Cupriavidus metallidurans Rmet_2815 – DUF934 domain-containing protein

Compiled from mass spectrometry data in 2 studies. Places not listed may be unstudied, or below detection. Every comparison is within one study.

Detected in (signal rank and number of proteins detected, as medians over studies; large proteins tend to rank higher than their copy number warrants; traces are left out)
- cultured cells	rank 460 of 1800 (1 study)

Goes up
- copper (5 days) vs untreated [Cupriavidus metallidurans CH34 cells in mineral water]: 23x (n=3)
- copper ions (4 days) vs untreated [Cupriavidus metallidurans CH34 cells in mineral water]: quantified only in Cu 4 d (n=3)